## Rattus norvegicus Twisted gastrulation BMP signaling modulator 1 (Twsg1) [D4A9T2]

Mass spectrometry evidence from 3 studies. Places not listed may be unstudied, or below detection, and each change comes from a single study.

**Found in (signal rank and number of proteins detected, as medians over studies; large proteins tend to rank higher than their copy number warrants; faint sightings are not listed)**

* bone marrow mesenchymal stromal cells [no. 2100 of 7300 (1 study)]
* neurointermediate lobe of pituitary [no. 4500 of 7800 (1 study)]

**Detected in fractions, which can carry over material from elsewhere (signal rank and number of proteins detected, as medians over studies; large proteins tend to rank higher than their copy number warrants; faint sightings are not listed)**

* cultured neuronal cells, culture medium [no. 820 of 2900 (1 study)]